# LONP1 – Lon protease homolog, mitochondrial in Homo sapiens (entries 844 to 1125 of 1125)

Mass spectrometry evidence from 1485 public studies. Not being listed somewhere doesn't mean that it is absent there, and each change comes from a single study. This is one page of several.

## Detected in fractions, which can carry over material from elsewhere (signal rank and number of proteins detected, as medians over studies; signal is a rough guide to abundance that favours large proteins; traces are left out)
kidney tubulointerstitium, extracellular matrix-enriched fraction  #170 of 1500 (1 study)
K562 cells, lysosomal insoluble fraction  #260 of 3600 (1 study)
glioblastoma cells, mitochondria-associated membranes  #380 of 7500 (1 study)
adipocytes, mitochondria  #200 of 2000 (1 study)
myeloma plasma cells, cell surface  #200 of 2000 (1 study)
fibroblasts, organelles (Homo sapiens with Murine respirovirus)  #370 of 6700 (1 study)
HEK293T cells, gel filtration complex fractions  #180 of 1500 (1 study)
substantia nigra, synaptosomes  #150 of 1100 (1 study)
plasma cells, cell surface  #280 of 3500 (1 study)
liver, low-speed pellet  #320 of 3600 (1 study)
fibroblasts, nucleus  #430 of 6600 (1 study)
HEK293F cells, microsomes  #320 of 3500 (1 study)
MM.1S cells, cell surface  #300 of 2900 (1 study)
virions (Human betaherpesvirus 5 with Homo sapiens)  #290 of 2800 (1 study)
spinal cord, synaptoneurosomes  #410 of 5500 (1 study)
HEK293 cells, nucleoplasm  #340 of 3700 (2 studies, 240 to 420)
HCT116 cells, mitochondria  #240 of 1900 (2 studies, 47 to 430)
stomach, ultrafiltrate below 10 kDa  #230 of 1700 (1 study)
U2OS cells, mitochondria-enriched membranes  #360 of 3900 (1 study)
HCT116 cells, nucleus  #340 of 3500 (3 studies, 270 to 360)
RPMI 8226 cells, cell surface  #310 of 2900 (2 studies, 200 to 420)
L363 cells, cell surface  #320 of 3000 (1 study)
fibroblasts, nucleus (Homo sapiens with Murine respirovirus)  #480 of 6600 (1 study)
MOLM-13 cells, mitochondria  #270 of 2100 (1 study)
umbilical vein endothelial cells, mitochondria  #320 of 2900 (1 study)
HCT116 cells, cytoplasm  #330 of 3000 (2 studies, 190 to 470)
MCF7 cells, membrane and organelle fraction  #270 of 1800 (1 study)
pancreatic cancer cell lines, nucleus  #340 of 2800 (1 study)
liver, mitochondria  #150 of 520 (1 study)
spinal cord, insoluble fraction  #170 of 690 (1 study)
HEK293T cells, FUS droplets  #320 of 2400 (1 study)
LAPC-4 cells, extracellular vesicles  #500 of 5600 (1 study)
Huh7 cells, cytoplasm  #510 of 5700 (1 study)
U2OS cells, mitochondrial membranes  #410 of 3600 (1 study)
engineered vascular tissue, ECM-enriched extract (guanidine)  #610 of 7800 (1 study)
Caco-2 cells, membranes  #350 of 2600 (1 study)
HEK293 cells, soluble fraction  #450 of 4300 (1 study)
angular gyrus, Sarkosyl-soluble fraction  #440 of 4000 (1 study)
BV-173 cells, cell surface  #360 of 2500 (1 study)
kidney organoids, cellular fraction  #470 of 4100 (1 study)
MIA PaCa-2 cells, membranes  #360 of 2300 (1 study)
MDA-MB-231 cells, membranes  #510 of 4300 (1 study)
NCCIT cells, membranes  #460 of 3400 (1 study)
SU-DHL-5 cells, chromatin  #460 of 3400 (1 study)
trophectoderm stem cells, nanovesicles  #360 of 2100 (1 study)
engineered vascular tissue, soluble extract  #750 of 8100 (1 study)
HD-MB03 cells, nucleus  #390 of 2200 (1 study)
glomerulus, extracellular matrix-enriched fraction  #280 of 1100 (1 study)
induced pluripotent stem cells, mitochondria-enriched membranes  #490 of 3300 (1 study)
kidney tubulointerstitium, cellular fraction  #380 of 2000 (1 study)
HL-60 cells, nucleus  #320 of 1300 (1 study)
LS1034 cells, culture medium  #660 of 5700 (1 study)
K562 cells, mitochondria insoluble fraction  #460 of 2700 (1 study)
DOK cells, migrasomes  #430 of 2300 (1 study)
brain white matter, myelin  #650 of 4600 (1 study)
skeletal muscle, mitochondria-enriched fraction  #320 of 1100 (1 study)
glomerulus, cellular fraction  #480 of 2300 (1 study)
16HBE14o- cells, microvesicles  #620 of 3800 (1 study)
MDA-MB-231 cells, mitochondria  #460 of 2100 (1 study)
NCI-H358 cells in decellularized lung scaffold, extracellular matrix extract (Homo sapiens with Rattus norvegicus)  #560 of 3000 (1 study)
HEK293 cells, polysome fractions 9-10  #560 of 2900 (1 study)
fibroblasts, mitochondria-enriched membranes  #580 of 3100 (1 study)
RS4;11 cells, cell surface  #550 of 2600 (1 study)
EBV B lymphoblastoid cells, cell surface  #560 of 2700 (1 study)
HCT116 cells, membranes  #600 of 3100 (2 studies, 470 to 740)
Jurkat cells, nucleus  #480 of 1900 (1 study)
HEK293T cells, lysosomes  #580 of 2700 (1 study)
kidney organoids, extracellular matrix  #660 of 3500 (1 study)
LNCaP cells, extracellular vesicles  #690 of 3800 (1 study)
HEK293T cells, REEP5-positive ER membrane vesicles  #710 of 3700 (1 study)
MIA PaCa-2 cells, soluble fraction  #520 of 2000 (1 study)
pancreatic cancer cell lines, cell surface  #710 of 3600 (1 study)
BLaER1 cells, chromatin  #830 of 4800 (1 study)
KG-1a cells, SMA-resistant membranes  #620 of 2700 (1 study)
SUP-B15 cells, cell surface  #580 of 2300 (1 study)
HEK293 cells, chromatin  #810 of 4500 (1 study)
cerebral cortex, microvessels  #950 of 6100 (1 study)
HEK293 cells, exported nanoparticle-condensate complexes  #610 of 2500 (1 study)
ARH-77 cells, cell surface  #620 of 2500 (1 study)
H1299 cells, nuclear inclusions  #730 of 3300 (1 study)
BEL-1 cells, cell surface  #610 of 2300 (1 study)
umbilical vein endothelial cells, mitochondria (Homo sapiens with Acinetobacter baumannii)  #650 of 2600 (1 study)
HEK293F cells, cytoplasm  #1000 of 5700 (1 study)
C-33 A cells, cytoplasm  #630 of 2300 (1 study)
fetal cortex cerebroids, insoluble extracellular matrix fraction  #670 of 2500 (1 study)
Huh7 cells, nucleus  #870 of 4200 (1 study)
HBEC34-KT cells, culture medium  #950 of 5000 (1 study)
fetal cortex cerebroids, soluble ECM fraction  #710 of 2800 (1 study)
KM12L4a cells, culture medium  #710 of 2700 (1 study)
BEAS-2B cells, cytoplasm  #850 of 3800 (1 study)
liver, microsomes  #940 of 3800 (1 study)
foreskin fibroblasts, cytoplasm  #1200 of 5900 (1 study)
IMR-90 cells, insoluble fraction  #1300 of 7300 (1 study)
MDA-MB-231 cells, nucleus  #1100 of 4600 (1 study)
HEK293 cells, Sarkosyl-soluble fraction  #920 of 3300 (1 study)
BEAS-2B cells, nucleus  #960 of 3600 (1 study)
SK-N-AS cells, plasma membrane  #1200 of 4400 (1 study)
IMR-90 cells, soluble fraction  #1700 of 7100 (1 study)
HEK293T cells, microsomes  #1900 of 6400 (1 study)

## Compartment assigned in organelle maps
mitochondrion  U2OS cells, NCI-H1975 cells, NCI-H2009 cells, MRC-5 cells, fibroblasts, HFFF2 cells, liver, HEK293 cells, SGBS adipocytes, THP-1 cells, iNeurons, iPSC-CMs, CFBE41o- cells, A549 cells

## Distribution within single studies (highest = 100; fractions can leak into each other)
PC-3 cells 100, ABC-1 cells 35, RERF-LC-KJ cells 23
HCC1419 cells 100, MDA-MB-157 cells 84, SUM149PT cells 66, CAL-51 cells 61, down to BT-20 cells 50
HCC2157 cells 100, SUM185PE cells 87, MDA-MB-231 cells 74, BT-549 cells 71, down to HCC1937 cells 52
hepatocytes 100, hepatic stellate cells 28, Kupffer cells 19, liver sinusoidal endothelial cells 12
BV-173 cells cell surface 100, SUP-B15 cells cell surface 88, EBV B lymphoblastoid cells cell surface 83, RS4;11 cells cell surface 72, down to SEM cells cell surface 26
HL-60 cells 100, MV4-11 cells 48, UT-7 cells 40, PLB-985 cells 39, down to SET-2 cells 12
SK-MEL-3 cells 100, A375 cells 96, SK-MEL-1 cells 61, G-361 cells 60, down to RPMI-7951 cells 47
COR-L24 cells 100, TT cells 92, KYSE-270 cells 49, SU.86.86 cells 42
Caco-2 cells membranes 100, SK-BR-3 cells membranes 32, PNT2 cells membranes 21
fractions of trophectoderm stem cells: nanovesicles 100, whole 56, extracellular vesicles 10
SK-N-AS cells 100, Jurkat cells 87, CAL-33 cells 65, HEK293T cells 45
HCT116 cells 100, RPE1 cells 61, HEK293T cells 57, U2OS cells 35
Hep3B cells 100, HepG2 cells 97, HuH-1 cells 68, PLC/PRF/5 cells 68, down to PH5CH hepatocytes 24
K562 cells 100, SK-MEL-2 cells 82, LPS141 cells 60, Jurkat cells 50, down to BLM cells 21
MIA PaCa-2 cells 100, HPAC cells 57, Panc 10.05 cells 47, PANC-1 cells 43, down to AsPC-1 cells 29
LNCaP cells 100, RKO cells 56, A549 cells 40, GAMG cells 37, down to U2OS cells 10
Hep3B cells 100, HepG2 cells 97, HuH-1 cells 69, PLC/PRF/5 cells 68, down to PH5CH-LTm cells 20
GIN31 cells 100, GIN28 cells 61, astrocytes 61, GIN8 cells 47
A2780 cells 100, SK-OV-3 cells 88, IGROV1 cells 65, CaOV3 cells 64, down to JHOC-5 cells 25
bone marrow reticulocytes 100
fractions of HEK293T cells: REEP5-positive ER membrane vesicles 100, whole 93, microsomes 35
fractions of HEK293T cells: whole 100, SEC61b-positive ER membrane vesicles 51, microsomes 22
fractions of MDA-MB-231 cells: motile vesicles 100, blebbisomes 53, large extracellular vesicles 18, small extracellular vesicles 5

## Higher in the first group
human 22Rv1 prostate cancer cells vs human RWPE-1 benign prostate epithelial cells; 22Rv1 prostate cancer cells vs benign RWPE-1 cells, both in MEM: 1.6x (n=3)
sorted CD14++CD16- classical blood monocytes of adults; ARDS vs healthy control: 3.9x (n=4)
cultured human bone marrow mesenchymal stem cells; ischemia vs 20% oxygen: 1.9x (n=3)
human CRL-1620 brain cancer cells; Plasmax vs EMEM culture medium: 1.6x (n=3)
normal human dermal fibroblasts cultured in vitro; conversion into adipocyte-like cells vs non-converted fibroblasts: 2.1x (n=6)
human neocortex-derived neuroepithelial stem cell cultures; 30 days of differentiation vs undifferentiated stem cells: 1.9x (n=3)
human neocortex-derived neuroepithelial stem cell cultures; 60 days of differentiation vs undifferentiated stem cells: 2.8x (n=3)
human neocortex-derived neuroepithelial stem cell cultures; 90 days of differentiation vs undifferentiated stem cells: 3.2x (n=3)
human neocortex-derived neuroepithelial stem cell cultures; 120 days of differentiation vs undifferentiated stem cells: 2.6x (n=2)
adipocytes differentiated in culture from stromal vascular fraction cells of human subcutaneous adipose tissue; rosiglitazone vs solvent control: 2.5x (n=7)
left ventricular heart tissue of humans; Barth syndrome vs non-failing donors: 1.7x (n=13)
human HEK293 cells; MRPS31 knockout vs wild type: 1.5x (n=4)
human HEK293 wild-type cells; hypoxia (1% O2, 1 week) vs normoxia (21% O2): 1.8x (n=3)
human HEK293T cells; DMAC1 knockout vs wild type: 1.5x (n=3)
human hematopoietic stem cells cultured ex vivo; day 11 vs day 7 of culture: 1.8x (n=4)
human HFF-1 foreskin fibroblasts; HCMV infection (72 h) vs mock, in wild-type cells: 1.8x (n=4)
human HFF-1 foreskin fibroblasts; HCMV infection (72 h) vs mock, in ZAP knockout cells: 2x (n=4)
human HMC3 microglial cells; narciclasine (24 h) vs DMSO: 1.6x (n=3)
human HMC3 microglial cells; Torin2 (24 h) vs DMSO: 1.8x (n=3)
proliferative early-passage human IMR90 lung fibroblasts; serum starvation (0.01% FBS, 1 day) vs complete medium: 1.5x (n=3)
infrarenal abdominal aorta tissue from human adults; aneurysm tissue without thrombus vs control aorta: 2.1x (n=5)
small extracellular vesicles from the supernatant of human iPSC-derived astrocytes; JC polyomavirus infection (day 28) vs mock infection: 1.8x (n=4)
human iPSC-derived cardiomyocytes; day 60 vs day 5 of maturation, wild type: 3.7x (n=3)
human iPSC-derived cardiomyocytes; day 60 vs day 5 of maturation, cTnC D65A mutant: 3.1x (n=3)
human NGN3-inducible iPSC-derived neurons (NGN3m line) differentiated in culture; day 5 vs day 3 of doxycycline-induced NGN3 differentiation: 1.8x (n=3)
human Ff-I01 iPSCs differentiated into hepatocyte-like cells in 2D culture; day 17 of differentiation vs day 0 iPSCs: 4x (n=2)
human Ff-I01 iPSCs differentiated into hepatocyte-like cells in 2D culture; day 21 of differentiation vs day 0 iPSCs: 3.3x (n=3)
human K562 chronic myeloid leukemia cells and their imatinib-resistant derivative ImR; imatinib-resistant ImR vs parental K562, both drug-free: 1.3x (n=4)
human imatinib-resistant ImR K562 cells transduced with shRNA; LIN28A shRNA knockdown vs scrambled shRNA: 1.3x (n=3)
immortalized human KM155C25 skeletal muscle satellite cells; differentiation day 2 (48 h) vs proliferating myoblasts (day -1): 1.4x (n=3)
immortalized human KM155C25 skeletal muscle satellite cells; differentiation day 3 (72 h) vs proliferating myoblasts (day -1): 1.5x (n=3)
immortalized human KM155C25 skeletal muscle satellite cells; differentiation day 4 (96 h) vs proliferating myoblasts (day -1): 1.7x (n=3)
fresh-frozen tumour tissue from patients with liver or bile duct cancers; hepatocellular carcinoma vs intrahepatic cholangiocarcinoma on normal liver: 1.8x (n=6)
human LNCaP prostate cancer cells vs human RWPE-1 benign prostate epithelial cells; LNCaP prostate cancer cells vs benign RWPE-1 cells, both in MEM: 2.2x (n=3)
human LNCaP cells; compound T (48 h) vs DMSO: 1.6x (n=3)
monocyte-derived myeloid cells from healthy human blood donors vs monocytes from healthy human blood donors; M1 macrophages vs monocytes: 1.8x (n=3)
monocyte-derived myeloid cells from healthy human blood donors vs monocytes from healthy human blood donors; M2 macrophages vs monocytes: 1.6x (n=3)
human macrophages cultured on type I collagen; M2a vs M1 polarization, both in 2D culture: 2.4x (n=2)
human MCF7 breast cancer cells; long-term estrogen-deprived (LTED) vs parental, both serum-starved and unstimulated: 1.7x (n=3)
human MCF7 breast cancer cells; long-term estrogen-deprived (LTED) cells in their own estrogen-free medium vs parental cells in normal medium: 1.7x (n=3)
human MCF7 breast cancer cells; long-term estrogen deprivation vs parental regular medium: 1.6x (n=3)
human MIA PaCa-2 pancreatic cancer cells; JPH203 vs untreated: 1.3x (n=3)
human MM.1S multiple myeloma cells; E14 (1 µM, 18 h) vs DMSO: 1.6x (n=4)
CD14+ monocytes purified from human peripheral blood and cultured 4 h in RPMI with 5% FCS; LPS (100 ng/ml, 4 h) vs unstimulated: 3x (n=5)
monocyte-derived myeloid cells from healthy human blood donors; CAF-induced MDSC vs immature dendritic cells: 1.7x (n=3)
chromatin-enriched fraction of human H9 naive pluripotent stem cells; DNMT3L knockout vs wild type: 1.7x (n=3)
human NB4 promyelocytic leukemia cells differentiated with ATRA for 7 days; SKAP2 knockout vs wild type: 2.7x (n=3)
human OMM2.5 uveal melanoma cells expressing Cas9 with a doxycycline-inducible CDS2 sgRNA; doxycycline-induced CDS2 knockout vs DMSO vehicle: 1.5x (n=3)
human PANC-1 pancreatic cancer cells; PRLX-93936 (500 nM, 10 h) vs DMSO: 1.5x (n=3)
pancreatic cells differentiated in vitro from human embryonic stem cell line HUES8; day 59 duct-like organoids vs day 13 pancreatic progenitors: 1.9x (n=3)
human PaTu-8902 pancreatic cancer cells; 5 uM brequinar (7 days) vs DMSO: 1.5x (n=3)
human PaTu-8988T pancreatic cancer cells; 5 uM brequinar (24 h) vs DMSO: 1.3x (n=3)
human PC3 prostate cancer cells vs human RWPE-1 benign prostate epithelial cells; PC3 prostate cancer cells vs benign RWPE-1 cells, both in MEM: 1.7x (n=3)
human ReNcell neural stem cells differentiated into neurons; day 8 vs day 0 of neuronal induction, 3D culture: 1.4x (n=2)
human ReNcell neural stem cells differentiated into neurons; day 18 vs day 0 of neuronal induction, 3D culture: 1.5x (n=2)
in vitro differentiated human SGBS adipocytes; 10 µM TCBPA vs DMSO (8 days): 1.6x (n=4)
human SH-SY5Y neuroblastoma cells; retinoic acid in 10% FBS for 6 days vs undifferentiated: 1.6x (n=3)
human SH-SY5Y neuroblastoma cells; differentiation for 10 days vs undifferentiated, wild type: 2.4x (n=3)
patient-derived SU-DIPGXIII diffuse midline glioma cells; FB23-2 (8 µM, 24 h) vs DMSO: 1.8x (n=3)
human SW620 colorectal adenocarcinoma cells vs human SW480 colorectal adenocarcinoma cells; SW620 vs SW480 cells: 1.3x (n=3)
in vitro stimulated primary human T cells; chronic vs acute stimulation at day 6: 1.5x (n=3)
in vitro stimulated primary human T cells; chronic vs acute stimulation at day 8: 2x (n=3)
formalin-fixed paraffin-embedded testis biopsies from men with azoospermia; Sertoli cell only syndrome vs obstructive azoospermia with normal spermatogenesis: 2x (n=9)
culture supernatant of human THP-1 cells; TNF plus cycloheximide (4 h) vs before treatment: 1.9x (n=4)
PMA-differentiated human THP-1 macrophages; MVA infection (12 h) vs mock-infected (12 h): 1.4x (n=2)
PMA-differentiated human THP-1 macrophages; MVA infection with cytosine arabinoside (12 h) vs mock-infected (12 h): 1.3x (n=2)
PMA-differentiated human THP-1 macrophages vs human THP-1 cells; PMA-differentiated M0 macrophages vs undifferentiated THP-1 monocytes: 2.7x (n=3)
human U-2 OS osteosarcoma cells; CPSF6 knockdown vs non-silencing control, both at 39 °C: 1.5x (n=4)
human U937 promonocytic cells; DON vs untreated: 1.3x (n=3)
human U937 promonocytic cells; DON plus prostratin vs untreated: 1.4x (n=3)
human UM-Chor1 chordoma cells expressing Cas9; TBXT-inhibiting DARPin D4 vs control DARPin E3_5, both with IGFBP3 knockout: 1.5x (n=3)
human WERI-RB1 retinoblastoma cells; etoposide-resistant WERI-ETOR vs parental WERI-RB1: 1.7x (n=5)

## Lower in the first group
brain tissue from human donors; c9+FTLD-TDP vs healthy control: 3.4x (n=10)
human C3A hepatocellular carcinoma cells; 3D culture vs 2D culture: 1.5x (n=3)
engineered cardiac microtissues from human embryonic stem cell-derived cardiomyocytes and fibroblasts; hESC-macrophage engraftment vs no macrophages, day 3: 1.7x (n=7)
engineered cardiac microtissues from human embryonic stem cell-derived cardiomyocytes and fibroblasts; hESC-macrophage engraftment vs no macrophages, day 14: 1.6x (n=9)
human cerebral organoids derived from stem cells; day 25 vs day 0 of differentiation: 1.3x (n=4)
human cerebral organoids derived from stem cells; day 43 vs day 0 of differentiation: 1.4x (n=4)
human cerebral organoids derived from stem cells; day 70 vs day 0 of differentiation: 1.4x (n=4)
frontal cortex tissue homogenates from human donors; cerebral amyloid angiopathy vs non-demented controls (Braak 0-3): 2.2x (n=5)
human HEK293T cells; MLN4924 vs DMSO in complete medium: 1.6x (n=4)
immature hepatocytes (day 16 of differentiation) derived from human embryonic stem cells; HNF4A DNA-binding domain deletion vs wild type, at day 16: 1.7x (n=4)
human hTERT RPE-1 retinal pigment epithelial cells; ionizing radiation-induced senescence vs proliferating cells: 1.6x (n=4)
H9 human embryonic stem cells differentiating into induced neurons by NGN2 induction; day 2 vs day 0 of neuronal differentiation: 1.4x (n=2)
H9 human embryonic stem cells differentiating into induced neurons by NGN2 induction; day 4 vs day 0 of neuronal differentiation: 1.5x (n=2)
H9 human embryonic stem cells differentiating into induced neurons by NGN2 induction; day 6 vs day 0 of neuronal differentiation: 1.5x (n=2)
human K029A melanoma cells; chronic BRAF-inhibitor resistant vs parental, both DMSO-treated: 1.8x (n=3)
lysosomes isolated by Lyso-IP from human K562 CRISPRi cells (total lysosomal extract); MYLIP knockdown vs non-targeting control: 1.3x (n=3)
liver tissue of hepatocellular carcinoma patients; hepatocellular carcinoma tumor vs matched adjacent non-tumor tissue: 2.1x (n=8)
formalin-fixed paraffin-embedded liver tissue from patients with hepatocellular carcinoma; lymphocyte-rich hepatocellular carcinoma vs adjacent normal tissue: 1.6x (n=13)
RIPA-soluble protein fraction of human liver tissue; severe alcohol-related hepatitis vs healthy liver: 2.4x (n=11)
RIPA-soluble protein fraction of human liver tissue; severe alcohol-related hepatitis vs alcohol-related cirrhosis: 1.9x (n=12)
membrane proteins from human lung adenocarcinoma cell lines; CL1-5 cell line vs CL1-0 cell line: 2.4x (n=3)
human MDA-MB-231 triple-negative breast cancer cells; TR-57 (150 nM, 48 h) vs DMSO vehicle: 1.8x (n=11)
human MDA-MB-231 breast cancer cells vs human MCF-10A breast epithelial cells; MDA-MB-231 triple-negative breast cancer cells vs non-tumorigenic MCF-10A cells: 1.6x (n=9)
3D neural stem cell spheroids derived from human SBAD2 iPSCs by neural induction vs human SBAD2 induced pluripotent stem cells; day 21 neural stem cells vs day 0 iPSCs: 1.7x (n=5)
formalin-fixed paraffin-embedded pancreas tissue from people; pancreatic ductal adenocarcinoma vs normal: 1.6x (n=9)
sonicate fluid from arthroplasty components removed at revision surgery from people; periprosthetic joint infection vs non-infectious arthroplasty failure: 4.9x (n=24)
human naive pluripotent stem cells differentiated in 2D culture toward trophectoderm; 2% DMSO vs N2B27 medium without DMSO: 1.6x
chromatin fraction of human U2OS cells; H2O2 (5 min) vs untreated: 1.6x (n=4)
tissue-engineered human veins; reconditioning with whole blood vs decellularized: 1.3x (n=15)

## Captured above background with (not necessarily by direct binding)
anti-FLAG pull-downs from human BT-12 atypical teratoid rhabdoid tumor cells; 3xFLAG-AMBRA1 pull-down vs 3xFLAG alone: 2.4x (n=5)
anti-FLAG pull-downs from human BT-12 atypical teratoid rhabdoid tumor cells; 3xFLAG-AMBRA1 pull-down vs 3xFLAG alone, both with pevonedistat: 2.2x (n=5)
anti-FLAG pull-downs from human CHLA-06 atypical teratoid rhabdoid tumor cells; 3xFLAG-AMBRA1 pull-down vs 3xFLAG alone, both with pevonedistat: 2.6x (n=5)
anti-FLAG pull-downs from human cultured cells; COA7-Flag pull-down vs wild-type control, Triton X-100: 35x (n=3)
anti-CK1α immunoprecipitates from human cultured cells; wild-type (0 h) CK1α pull-down vs CK1α knockout: 2.5x (n=4)
anti-CK1α immunoprecipitates from human cultured cells; wild-type (2 h) CK1α pull-down vs CK1α knockout: 2.5x (n=4)
streptavidin pull-downs from human cultured cells expressing BirA*-Flag fusions; PHB2-BirA*-Flag pull-down vs BirA*-Flag alone: 3x (n=3)
neutravidin pull-downs of clicked probe-labeled proteins from human epithelial cancer cells; x-alk-IAA probe with UV vs DMSO vehicle: 3.3x (n=4)
tagged-bait pull-downs from human Flp-In T-REx 293 cells; ADAR1 p150 EAA mutant bait vs GFP control bait, no interferon: 3.8x (n=3)
anti-HA pull-downs from human glioblastoma cells; CD47 delta TM pull-down vs control vector: quantified only in CD47 delta TM (n=4)
lysosome immunoprecipitates (LysoIP, HA-tagged) from patient-derived glioblastoma stem-like cells vs FLAG-tag control immunoprecipitates from patient-derived glioblastoma stem-like cells; HA lysosome IP vs FLAG control IP, both DMSO-treated: 2.6x (n=4)
streptavidin pull-downs of biotinylated proteins from human HCT116 cells; BioID2-CLUH vs GFP-BioID2: quantified only in BioID2-CLUH (n=3)
anti-FLAG pull-downs from human HEK293 cells transfected with FLAG-tagged constructs; FLAG-POLR3B wild type pull-down vs empty FLAG vector, both with riluzole: quantified only in WT riluzole (n=3)
anti-FLAG pull-downs from human HEK293 cells transfected with FLAG-tagged constructs; FLAG-POLR3B R103H pull-down vs empty FLAG vector, both with riluzole: quantified only in R103H riluzole (n=3)
streptavidin pull-downs of biotinylated proteins from mitochondria of human HEK293 Flp-In T-REx cells expressing BirA* fusions; GTPBP8-BirA* vs mitochondrial targeting sequence-BirA* control: 3.2x (n=3)
streptavidin pull-downs of biotinylated proteins from mitochondria of human HEK293 Flp-In T-REx cells expressing BirA* fusions; GTPBP8 S124A-BirA* vs mitochondrial targeting sequence-BirA* control: 2.9x (n=3)
streptavidin pull-downs of biotin-labelled proteins from human HEK293 cells expressing mitochondrial matrix-targeted APEX2; MTS-APEX2 labelling pull-down vs negative control: 12x (n=3)
streptavidin pull-downs of probe-labelled HEK293 cell lysate; alkyne probe ABP816 pull-down vs DMSO: quantified only in Probe ABP816 (n=3)
antibody-guided proximity-labeling pull-downs from human HEK293T cells; anti-SSBP1 antibody vs control IgG: 6.1x (n=3)
Halo-tag affinity purifications from transiently transfected human 293T cells; Halo-SAP25 LL149-150AA pull-down vs Halo alone: 35x (n=3)
Strep-Tactin pull-downs from human HEK293T whole cell extract; Strep-tagged ubiquitin pull-down vs empty beads: 14x (n=3)
streptavidin pull-downs of APEX2-biotinylated proteins from human HEK293T cells; lysosomal APEX2 (LAMP1) vs cytosolic APEX2 (NES): 2.8x (n=3)
streptavidin pull-downs from methanol-fixed human HEK293T cells expressing profilin 1 variants, labelled in trans with antibody-APEX2; SunTag-tagged PFN1 C71G vs untagged PFN1 C71G: 6.3x (n=3)
streptavidin pull-downs from methanol-fixed human HEK293T cells expressing profilin 1 variants, labelled in trans with antibody-APEX2; SunTag-tagged PFN1 M114T vs untagged PFN1 M114T: 7.1x (n=3)
BioID proximity-labelled proteins from human T-REx HEK293 cells; NS2A BioID vs negative control: 8.1x (n=3)
BioID proximity-labelled proteins from human T-REx HEK293 cells; NS2B BioID vs negative control: 8.1x (n=4)
BioID proximity-labelled proteins from human T-REx HEK293 cells; NS4B BioID vs negative control: 11x (n=4)
anti-GFP nanobody pull-downs from nuclear extracts of human U2OS cells; YFP-PML pull-down vs wild-type control pull-down, both untreated: quantified only in YFP-PML untreated (n=4)
anti-GFP nanobody pull-downs from nuclear extracts of human U2OS cells; YFP-PML pull-down vs wild-type control pull-down, both treated with 1 uM arsenic for 2 h: 8.3x (n=4)

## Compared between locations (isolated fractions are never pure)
Homo sapiens; embryonal carcinoma cells vs foreskin fibroblasts: 1.9x higher (n=3)
Homo sapiens A549 cells; late vs early endosomes, infected without amphotericin B: 1.5x higher (n=3)
extracellular vesicles isolated by density gradient from postmortem brain tissue of individuals with Alzheimer's disease; density fraction 7 (mitochondria-enriched EVs) vs fraction 4 (endo-lysosomal-enriched EVs): 18x higher (n=8)
extracellular vesicles isolated by density gradient from postmortem brain tissue of individuals with Alzheimer's disease; density fraction 8 vs fraction 1: 5.7x higher (n=5)
Homo sapiens CD4+ T cells; membrane/organelle fraction vs cytosol, resting cells: 3.5x higher (n=3)
Homo sapiens cultured cells; nucleus vs cytoplasm in mock-infected cells: 2.4x lower (n=4)
Homo sapiens; fibroblastic focus vs adjacent alveoli: 2.2x lower (n=6)
laser-capture microdissected formalin-fixed lung tissue from humans; fibroblastic foci vs IPF alveoli: 1.6x lower (n=12)
Homo sapiens; foreskin fibroblasts vs HS980 embryonic stem cells: 1.4x lower (n=3)
Homo sapiens foreskin fibroblasts; nuclear vs cytoplasmic fraction, mock-infected: 4.7x lower (n=3)
Homo sapiens; HCT116 vs HCT15 cells, both with BSA vehicle: 1.6x higher (n=6)
Homo sapiens HEK293F cells; nuclear fraction vs cytoplasmic fraction: 8.3x lower (n=4)
human HEK293T cells expressing cleavable epitope-tagged REEP5; microsomes vs cell lysate: 2.7x lower (n=3)
human HEK293T cells expressing cleavable epitope-tagged SEC61b; microsomes vs cell lysate: 4.5x lower (n=3)
Homo sapiens; hepatic stellate cells vs hepatocytes: 3.5x lower (n=3)
Homo sapiens; HepG2 cells vs PH5CH hepatocytes: 4x higher (n=3)
Homo sapiens; HT-29 cells vs iPSCs: 1.5x lower (n=3)
Homo sapiens; hiPS cells vs HEK293 cells, both carrying inducible KRAB-dCas9: 1.7x higher (n=3)
Homo sapiens; liver sinusoidal endothelial cells vs hepatocytes: 8.1x lower (n=3)
extracellular vesicles from human MDA-MB-231 breast cancer cells; MoVes vs small EVs: 22x higher (n=3)
Homo sapiens; hSYN1::dTomato+ neurons vs SOX2::EGFP+ progenitors at day 90: 1.4x higher (n=3)
Homo sapiens; stroma vs tumor epithelium: 4.9x lower (n=15)
Homo sapiens; PC3 vs 22RV1 cells, both vehicle controls in full medium: 2.6x higher (n=2)
Homo sapiens; SCC-25 cells vs HSC-6 cells: 3.3x lower (n=3)
human SW480 colorectal cancer cells; small extracellular vesicles vs cell lysate: quantified only in SW480 lysate (n=3)
human SW480 colorectal cancer cells; small membrane-bound remnants vs cell lysate: 2.8x lower (n=3)
Homo sapiens; fibroblast-like synoviocytes vs mesenchymal stromal cells: 2.4x lower (n=5)
Homo sapiens trophectoderm stem cells; extracellular vesicles vs whole cell lysate: 5.4x lower (n=6)
laser-microdissected formalin-fixed post-mortem human brain tissue; white matter vs cortex in control brain: 1.9x lower (n=3)